Drosophila melanogaster wdb (Widerborst, isoform H)

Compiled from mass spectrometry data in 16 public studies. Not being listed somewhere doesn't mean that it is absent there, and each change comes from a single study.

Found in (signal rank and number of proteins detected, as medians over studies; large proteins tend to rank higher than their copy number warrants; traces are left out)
• head: no. 540 of 5300 (3 studies, 180 to 960)
• S2R+ cells: no. 780 of 4200 (1 study)
• prepupa: no. 1300 of 6900 (1 study)
• embryo: no. 680 of 1600 (1 study)
• larva: no. 1300 of 5100 (2 studies, 910 to 1600)
• midgut: no. 1100 of 2400 (1 study)
• whole body: no. 1400 of 3100 (3 studies, 720 to 1400)
• flight muscle: no. 1500 of 2200 (1 study)
• testis: no. 2400 of 5700 (1 study)

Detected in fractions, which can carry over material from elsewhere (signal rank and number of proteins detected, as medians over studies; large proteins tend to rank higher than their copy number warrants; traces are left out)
• brain, mitochondria: no. 570 of 2000 (1 study)
• L2-4 cells, cytoplasm: no. 780 of 3300 (1 study)
• S2 cells, lipid droplets: no. 960 of 4100 (1 study)

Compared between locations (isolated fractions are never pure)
• jump muscle vs flight muscle [Drosophila melanogaster]: 1.6× higher (n=2)